## Primary metabolites in iceberg lettuce leaves (Lactuca sativa)

Iceberg lettuce bought at a grocery store was rinsed, chopped, freeze-dried and ground, and the powder was analysed for primary metabolites by gas chromatography–time-of-flight mass spectrometry after derivatization.

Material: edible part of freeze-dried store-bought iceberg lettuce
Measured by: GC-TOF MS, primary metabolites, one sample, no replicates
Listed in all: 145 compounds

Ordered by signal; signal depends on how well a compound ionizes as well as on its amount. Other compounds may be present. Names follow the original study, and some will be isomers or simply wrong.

| rank | compound |
| --- | --- |
| 1 | Glutamine |
| 2 | Pyroglutamic acid |
| 3 | Glucose |
| 4 | Fructose |
| 5 | Malic acid |
| 6 | Asparagine |
| 7 | Sucrose |
| 8 | Alanine |
| 9 | Isoleucine |
| 10 | Serine |
| 11 | Valine |
| 12 | Leucine |
| 13 | Aspartic acid |
| 14 | Citric acid |
| 15 | Citrulline |
| 16 | Ethanolamine |
| 17 | Pentose |
| 18 | Phosphate |
| 19 | Glyceric acid |
| 20 | Fumaric acid |
| 21 | 4-Aminobutyric acid |
| 22 | Galactinol |
| 23 | Threonine |
| 24 | Tyrosine |
| 25 | Glycerol |
| 26 | Tartaric acid |
| 27 | 1-Kestose |
| 28 | Shikimic acid |
| 29 | Palmitic acid |
| 30 | Trehalose |
| 31 | Glycerol 3-galactoside |
| 32 | Phenylalanine |
| 33 | Proline |
| 34 | Ornithine |
| 35 | Lysine |
| 36 | Raffinose |
| 37 | Tryptophan |
| 38 | beta-Sitosterol |
| 39 | 3-Cyanoalanine |
| 40 | Putrescine |
| 41 | Quinic acid |
| 42 | Histidine |
| 43 | Ribose |
| 44 | Caffeic acid |
| 45 | Isocitric acid |
| 46 | Dehydroascorbic acid |
| 47 | Glucose 1-phosphate |
| 48 | UDP-glucuronic acid |
| 49 | Linolenic acid |
| 50 | Succinic acid |
| 51 | Lyxose |
| 52 | 2-Pyrrolidinone |
| 53 | Adenosine |
| 54 | Cellobiose |
| 55 | Itaconic acid |
| 56 | Methionine |
| 57 | Fucose |
| 58 | Ascorbic acid |
| 59 | Linoleic acid |
| 60 | Arachidic acid |
| 61 | Glycerol 3-phosphate |
| 62 | Maltose |
| 63 | Glycine |
| 64 | Pyrophosphate |
| 65 | Mucic acid |
| 66 | Arabitol |
| 67 | O-Acetylserine |
| 68 | Nicotinic acid |
| 69 | Phosphoethanolamine |
| 70 | Urea |
| 71 | Threonic acid |
| 72 | Pipecolic acid |
| 73 | Pentitol |
| 74 | 6-Deoxyglucose |
| 75 | Pyruvic acid |
| 76 | Stigmasterol |
| 77 | Glucose 6-phosphate |
| 78 | Heptadecanoic acid |
| 79 | Nicotianamine |
| 80 | Uracil |
| 81 | N-Acetylmannosamine |
| 82 | Ribonic acid |
| 83 | Lyxitol |
| 84 | Levoglucosan |
| 85 | Myristic acid |
| 86 | MG 16:0 |
| 87 | beta-Alanine |
| 88 | 2-Ketoisocaproic acid |
| 89 | Glucaric acid |
| 90 | Mannosylglycerate |
| 91 | Gentiobiose |
| 92 | 4-Hydroxybenzoic acid |
| 93 | Pseudouridine |
| 94 | 2-Hydroxyglutaric acid |
| 95 | Glycerol 2-phosphate |
| 96 | Homoserine |
| 97 | Maleic acid |
| 98 | Maltotriose |
| 99 | Gluconic acid |
| 100 | Xylitol |
| 101 | Galactose 6-phosphate |
| 102 | Phenylethylamine |
| 103 | MG 18:0 |
| 104 | Fructose 6-phosphate |
| 105 | Mannonic acid |
| 106 | Dihydroxyacetone |
| 107 | Octadecanol |
| 108 | N-Acetylgalactosamine |
| 109 | 1,6-Anhydro-D-galactose |
| 110 | Panose |
| 111 | N-Acetylputrescine |
| 112 | alpha-Tocopherol |
| 113 | 2-Aminoadipic acid |
| 114 | Guanine |
| 115 | Erythrose |
| 116 | Spermidine |
| 117 | Inositol 4-phosphate |
| 118 | 2-Deoxyerythritol |
| 119 | Chlorogenic acid |
| 120 | Guanosine |
| 121 | Guanidinosuccinic acid |
| 122 | Melezitose |
| 123 | 2,3-Dihydroxybutanoic acid |
| 124 | 2,5-Dihydroxypyrazine |
| 125 | Linoleic acid methyl ester |
| 126 | Uric acid |
| 127 | Erythrono-1,4-lactone |
| 128 | Hydroquinone |
| 129 | Hexacosanoic acid |
| 130 | Malonic acid |
| 131 | Squalene |
| 132 | Arbutin |
| 133 | Salicylic acid |
| 134 | Nicotinamide |
| 135 | Ribulose 5-phosphate |
| 136 | Phenylpyruvic acid |
| 137 | N6,N6,N6-Trimethyllysine |
| 138 | Cinnamic acid |
| 139 | Methylmaleic acid |
| 140 | 5'-Methylthioadenosine |
| 141 | Trisaccharide |
| 142 | Dihydroxymalonic acid |
| 143 | Glutamyl-valine |
| 144 | Uridine |
| 145 | Coniferin |

Glutamine and pyroglutamic acid lead the list; pyroglutamic acid forms partly from glutamine during sample derivatization, so the two together largely reflect the leaf's glutamine pool. Glucose, fructose, malic acid, asparagine and sucrose follow, a typical profile for a leafy vegetable.